Protein content of human HPAC pancreatic cancer cells (rows 1–255 of 6136)

HPAC is a KRAS-mutant human pancreatic adenocarcinoma cell line. Whole-cell lysates were pooled from cultures given either DMSO or the selective ERK1/2 inhibitor SCH772984 for 1 h or 24 h, so the list reflects the line's general protein composition.

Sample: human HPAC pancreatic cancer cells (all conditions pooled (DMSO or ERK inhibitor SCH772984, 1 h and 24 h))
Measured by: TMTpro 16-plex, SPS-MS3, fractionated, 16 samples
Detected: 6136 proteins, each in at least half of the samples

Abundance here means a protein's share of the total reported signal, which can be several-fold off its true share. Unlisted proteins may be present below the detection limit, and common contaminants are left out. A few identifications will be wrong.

rank,gene name,name,amount (ppm)
1,ACTB,"Actin, cytoplasmic 1",40000
2,KRT8,"Keratin, type II cytoskeletal 8",25000
3,GAPDH,Glyceraldehyde-3-phosphate dehydrogenase,20000
4,FLNB,Filamin-B,18000
5,PKM,Pyruvate kinase PKM,15000
6,MYH9,Myosin-9,14000
7,KRT19,"Keratin, type I cytoskeletal 19",13000
8,EEF1A1/EEF1A1P5,Elongation factor 1-alpha 1,12000
9,KRT18,"Keratin, type I cytoskeletal 18",12000
10,ENO1,Alpha-enolase,11000
11,PLEC,Plectin,11000
12,AHNAK,Neuroblast differentiation-associated protein AHNAK,8500
13,TXN,Thioredoxin,8200
14,H2BC21/H2BC3/H2BC17/…,Histone H2B type 2-E,7700
15,KRT7,"Keratin, type II cytoskeletal 7",5600
16,TUBA1C,Tubulin alpha-1C chain,5500
17,ACTN4,Alpha-actinin-4,5500
18,TUBB4B,Tubulin beta-4B chain,5300
19,PGK1,Phosphoglycerate kinase 1,5100
20,S100A4,Protein S100-A4,5000
21,HSP90AB1,Heat shock protein HSP 90-beta,4900
22,H2AC14/H2AC12/H2AJ/…,Histone H2A type 1-J,4500
23,PPIA,Peptidyl-prolyl cis-trans isomerase A,4500
24,HSP90AA1,Heat shock protein HSP 90-alpha,4000
25,HSPA8,Heat shock cognate 71 kDa protein,3900
26,YWHAZ,14-3-3 protein zeta/delta,3900
27,DYNC1H1,Cytoplasmic dynein 1 heavy chain 1,3700
28,HSPD1,"60 kDa heat shock protein, mitochondrial",3700
29,TPI1,Triosephosphate isomerase,3400
30,S100A6,Protein S100-A6,3300
31,PRKDC,DNA-dependent protein kinase catalytic subunit,3100
32,H2AX/H2AC1,Histone H2AX,3000
33,ANXA2/ANXA2P2,Annexin A2,2900
34,HSPA5,Endoplasmic reticulum chaperone BiP,2900
35,FASN,Fatty acid synthase,2900
36,NPM1,Nucleophosmin,2900
37,EEF2,Elongation factor 2,2700
38,CLTC,Clathrin heavy chain 1,2600
39,LMNA,Prelamin-A/C,2500
40,EZR,Ezrin,2500
41,TAGLN2,Transgelin-2,2500
42,XRCC6,X-ray repair cross-complementing protein 6,2500
43,SNRPE,Small nuclear ribonucleoprotein E,2500
44,CTSD,Cathepsin D,2400
45,H4C1,Histone H4,2400
46,GBP2,Guanylate-binding protein 2,2400
47,SPTAN1,"Spectrin alpha chain, non-erythrocytic 1",2400
48,RPLP0/RPLP0P6,Large ribosomal subunit protein uL10,2300
49,S100A11,Protein S100-A11,2200
50,MYL6,Myosin light polypeptide 6,2100
51,NCL,Nucleolin,2100
52,MYOF,Myoferlin,2100
53,VCP,Transitional endoplasmic reticulum ATPase,2100
54,ALDOA,Fructose-bisphosphate aldolase A,2000
55,HSPA1B/HSPA1A,Heat shock 70 kDa protein 1B,1900
56,HNRNPU,Heterogeneous nuclear ribonucleoprotein U,1900
57,HMGA1,High mobility group protein HMG-I/HMG-Y,1800
58,MDH2,"Malate dehydrogenase, mitochondrial",1800
59,AGR2,Anterior gradient protein 2 homolog,1800
60,PDIA4,Protein disulfide-isomerase A4,1800
61,PRDX1,Peroxiredoxin-1,1700
62,CFL1,Cofilin-1,1700
63,PFN1,Profilin-1,1700
64,HSP90B1,Endoplasmin,1700
65,CALR,Calreticulin,1700
66,RPS27A,Ubiquitin-ribosomal protein eS31 fusion protein,1700
67,PSAP,Prosaposin,1700
68,PGAM1,Phosphoglycerate mutase 1,1700
69,HSPA9,"Stress-70 protein, mitochondrial",1600
70,VCL,Vinculin,1600
71,YWHAE,14-3-3 protein epsilon,1600
72,MSN,Moesin,1600
73,HNRNPC,Heterogeneous nuclear ribonucleoproteins C1/C2,1600
74,RPS2,Small ribosomal subunit protein uS5,1600
75,TARS1,"Threonine--tRNA ligase 1, cytoplasmic",1600
76,HNRNPDL,Heterogeneous nuclear ribonucleoprotein D-like,1500
77,TUBB,Tubulin beta chain,1500
78,P4HB,Protein disulfide-isomerase,1500
79,PRDX5,"Peroxiredoxin-5, mitochondrial",1500
80,SPTBN1,"Spectrin beta chain, non-erythrocytic 1",1500
81,ACLY,ATP-citrate synthase,1500
82,CAP1,Adenylyl cyclase-associated protein 1,1400
83,TKT,Transketolase,1400
84,H3C1/H3C15/H3-4,Histone H3.1,1400
85,RPLP1,Large ribosomal subunit protein P1,1400
86,PDIA3,Protein disulfide-isomerase A3,1400
87,CCT3,T-complex protein 1 subunit gamma,1400
88,HNRNPM,Heterogeneous nuclear ribonucleoprotein M,1400
89,CCT2,T-complex protein 1 subunit beta,1400
90,ATIC,Bifunctional purine biosynthesis protein ATIC,1400
91,NPEPPS,Puromycin-sensitive aminopeptidase,1300
92,LRPPRC,"Leucine-rich PPR motif-containing protein, mitochondrial",1300
93,GSTP1,Glutathione S-transferase P,1300
94,ISG15,Ubiquitin-like protein ISG15,1300
95,MTHFD1,"C-1-tetrahydrofolate synthase, cytoplasmic",1300
96,ATP5F1B,"ATP synthase F(1) complex subunit beta, mitochondrial",1300
97,EEF1B2,Elongation factor 1-beta,1300
98,RPLP2,Large ribosomal subunit protein P2,1300
99,ALDH1A3,Retinaldehyde dehydrogenase 3,1200
100,XRCC5,X-ray repair cross-complementing protein 5,1200
101,TLN1,Talin-1,1200
102,GDI2,Rab GDP dissociation inhibitor beta,1200
103,IQGAP1,Ras GTPase-activating-like protein IQGAP1,1200
104,EEF1G,Elongation factor 1-gamma,1200
105,ANXA1,Annexin A1,1200
106,CCT8,T-complex protein 1 subunit theta,1200
107,SFN,14-3-3 protein sigma,1200
108,STIP1,Stress-induced-phosphoprotein 1,1200
109,PABPC1/PABPC3,Polyadenylate-binding protein 1,1200
110,HADHA,"Trifunctional enzyme subunit alpha, mitochondrial",1100
111,HSPA4,Heat shock 70 kDa protein 4,1100
112,RPN1,Dolichyl-diphosphooligosaccharide--protein glycosyltransferase subunit 1,1100
113,GCN1,Stalled ribosome sensor GCN1,1100
114,CCT5,T-complex protein 1 subunit epsilon,1100
115,WDR1,WD repeat-containing protein 1,1100
116,LDHA,L-lactate dehydrogenase A chain,1100
117,CANX,Calnexin,1100
118,HMGB1,High mobility group protein B1,1100
119,CLIC1,Chloride intracellular channel protein 1,1100
120,DHX9,ATP-dependent RNA helicase A,1100
121,RPL7,Large ribosomal subunit protein uL30,1000
122,UBA1,Ubiquitin-like modifier-activating enzyme 1,1000
123,KPNB1,Importin subunit beta-1,1000
124,EEF1D,Elongation factor 1-delta,1000
125,PTBP1,Polypyrimidine tract-binding protein 1,1000
126,LMNB1,Lamin-B1,1000
127,GARS1,Glycine--tRNA ligase,1000
128,PPA1,Inorganic pyrophosphatase,1000
129,CSTB,Cystatin-B,990
130,NSUN2,RNA cytosine C(5)-methyltransferase NSUN2,990
131,PYGB,"Glycogen phosphorylase, brain form",990
132,CAND1,Cullin-associated NEDD8-dissociated protein 1,980
133,KTN1,Kinectin,980
134,HNRNPK,Heterogeneous nuclear ribonucleoprotein K,970
135,HSPB1,Heat shock protein beta-1,960
136,HNRNPA1/HNRNPA1L3,Heterogeneous nuclear ribonucleoprotein A1,960
137,NUMA1,Nuclear mitotic apparatus protein 1,950
138,PPIB,Peptidyl-prolyl cis-trans isomerase B,950
139,HNRNPA0,Heterogeneous nuclear ribonucleoprotein A0,930
140,HNRNPH1,Heterogeneous nuclear ribonucleoprotein H,920
141,TCP1,T-complex protein 1 subunit alpha,920
142,HDGF,Hepatoma-derived growth factor,920
143,RPL31,Large ribosomal subunit protein eL31,910
144,MATR3,Matrin-3,910
145,GPI,Glucose-6-phosphate isomerase,910
146,SLC25A6,ADP/ATP translocase 3,910
147,CAPN1,Calpain-1 catalytic subunit,910
148,ITGB4,Integrin beta-4,900
149,PARK7,Parkinson disease protein 7,900
150,IPO5,Importin-5,890
151,ATP1A1,Sodium/potassium-transporting ATPase subunit alpha-1,890
152,MYL12A/MYL12B,Myosin regulatory light chain 12A,890
153,RPN2,Dolichyl-diphosphooligosaccharide--protein glycosyltransferase subunit 2,890
154,TMSB4X,Thymosin beta-4,890
155,EPRS1,Bifunctional glutamate/proline--tRNA ligase,890
156,EIF4A1,Eukaryotic initiation factor 4A-I,880
157,NAP1L1,Nucleosome assembly protein 1-like 1,870
158,RPS3,Small ribosomal subunit protein uS3,860
159,HNRNPR,Heterogeneous nuclear ribonucleoprotein R,860
160,EIF5A/EIF5AL1,Eukaryotic translation initiation factor 5A-1,850
161,HNRNPD,Heterogeneous nuclear ribonucleoprotein D0,850
162,AKR1C1,Aldo-keto reductase family 1 member C1,850
163,MIF,Macrophage migration inhibitory factor,840
164,SSB,Lupus La protein,840
165,TFRC,Transferrin receptor protein 1,840
166,FKBP4,Peptidyl-prolyl cis-trans isomerase FKBP4,830
167,U2AF2,Splicing factor U2AF 65 kDa subunit,830
168,CCDC88C,Protein Daple,830
169,RPS6,Small ribosomal subunit protein eS6,830
170,PTMA,Prothymosin alpha,820
171,MACF1,"Microtubule-actin cross-linking factor 1, isoforms 1/2/3/4/5",820
172,CAPN2,Calpain-2 catalytic subunit,810
173,NSD2,Histone-lysine N-methyltransferase NSD2,810
174,DSP,Desmoplakin,810
175,RARS1,"Arginine--tRNA ligase, cytoplasmic",810
176,TMPO,"Lamina-associated polypeptide 2, isoform alpha",810
177,ARF1,ADP-ribosylation factor 1,800
178,HSPH1,Heat shock protein 105 kDa,800
179,EIF4G1,Eukaryotic translation initiation factor 4 gamma 1,800
180,SNRNP200,U5 small nuclear ribonucleoprotein 200 kDa helicase,800
181,HMGCS1,"Hydroxymethylglutaryl-CoA synthase, cytoplasmic",790
182,PSME1,Proteasome activator complex subunit 1,790
183,ACO2,"Aconitate hydratase, mitochondrial",790
184,STMN1,Stathmin,780
185,TJP2,Tight junction protein 2,780
186,SET,Protein SET,770
187,ILF3,Interleukin enhancer-binding factor 3,770
188,HSPE1,"10 kDa heat shock protein, mitochondrial",770
189,RANBP2,E3 SUMO-protein ligase RanBP2,770
190,PRPF8,Pre-mRNA-processing-splicing factor 8,770
191,XPO1,Exportin-1,770
192,RPL6,Large ribosomal subunit protein eL6,760
193,RPL4,Large ribosomal subunit protein uL4,760
194,NNT,"NAD(P) transhydrogenase, mitochondrial",760
195,ATP5F1A,"ATP synthase F(1) complex subunit alpha, mitochondrial",760
196,SERPINB5,Serpin B5,760
197,RACK1,Small ribosomal subunit protein RACK1,760
198,AARS1,"Alanine--tRNA ligase, cytoplasmic",750
199,LTA4H,Leukotriene A-4 hydrolase,750
200,RPS9,Small ribosomal subunit protein uS4,740
201,HNRNPL,Heterogeneous nuclear ribonucleoprotein L,730
202,RAB1B,Ras-related protein Rab-1B,720
203,SFPQ,"Splicing factor, proline- and glutamine-rich",720
204,PTTG1IP,Pituitary tumor-transforming gene 1 protein-interacting protein,710
205,EIF3A,Eukaryotic translation initiation factor 3 subunit A,710
206,HYOU1,Hypoxia up-regulated protein 1,710
207,RPS4X,"Small ribosomal subunit protein eS4, X isoform",710
208,CCT6A,T-complex protein 1 subunit zeta,710
209,HNRNPA2B1,Heterogeneous nuclear ribonucleoproteins A2/B1,700
210,NACA,"Nascent polypeptide-associated complex subunit alpha, muscle-specific form",700
211,COPB1,Coatomer subunit beta,700
212,UBE2L3,Ubiquitin-conjugating enzyme E2 L3,690
213,RAB7A,Ras-related protein Rab-7a,690
214,MRPL38,Large ribosomal subunit protein mL38,690
215,SF1,Splicing factor 1,690
216,MYH14,Myosin-14,680
217,RPL3,Large ribosomal subunit protein uL3,680
218,SERBP1,SERPINE1 mRNA-binding protein 1,680
219,CNDP2,Cytosolic non-specific dipeptidase,680
220,LGALS3,Galectin-3,670
221,RPL23,Large ribosomal subunit protein uL14,670
222,RBMX,"RNA-binding motif protein, X chromosome",670
223,COPG1,Coatomer subunit gamma-1,670
224,UGDH,UDP-glucose 6-dehydrogenase,670
225,CTNND1,Catenin delta-1,660
226,PSMC3,26S proteasome regulatory subunit 6A,660
227,CTTN,Src substrate cortactin,660
228,SCP2,Sterol carrier protein 2,650
229,PPP2R1A,Serine/threonine-protein phosphatase 2A 65 kDa regulatory subunit A alpha isoform,650
230,ST13/ST13P5/ST13P4,Hsc70-interacting protein,650
231,PHB1,Prohibitin 1,650
232,PSMD11,26S proteasome non-ATPase regulatory subunit 11,650
233,INPP4B,Inositol polyphosphate 4-phosphatase type II,650
234,ESD,S-formylglutathione hydrolase,650
235,AP2B1,AP-2 complex subunit beta,640
236,CTNNA1,Catenin alpha-1,640
237,RRBP1,Ribosome-binding protein 1,640
238,G6PD,Glucose-6-phosphate 1-dehydrogenase,630
239,PGD,"6-phosphogluconate dehydrogenase, decarboxylating",630
240,SND1,Staphylococcal nuclease domain-containing protein 1,630
241,ANXA3,Annexin A3,630
242,RPL10A,Large ribosomal subunit protein uL1,620
243,ALDH7A1,Alpha-aminoadipic semialdehyde dehydrogenase,620
244,GART,Trifunctional purine biosynthetic protein adenosine-3,620
245,USP5,Ubiquitin carboxyl-terminal hydrolase 5,620
246,TUBA1A/TUBA3D/TUBA3C/…,Tubulin alpha-1A chain,610
247,ANXA11,Annexin A11,610
248,YARS1,"Tyrosine--tRNA ligase, cytoplasmic",610
249,IPO7,Importin-7,610
250,HNRNPUL1,Heterogeneous nuclear ribonucleoprotein U-like protein 1,610
251,PSMC6,26S proteasome regulatory subunit 10B,610
252,PSMA4,Proteasome subunit alpha type-4,610
253,ANP32B,Acidic leucine-rich nuclear phosphoprotein 32 family member B,610
254,VDAC3,Non-selective voltage-gated ion channel VDAC3,600
255,TRIM28,Transcription intermediary factor 1-beta,600

Four keratins (8, 19, 18 and 7) rank among the most abundant proteins, marking a strongly epithelial, ductal-type line. The interferon-inducible guanylate-binding protein GBP2 is unusually prominent.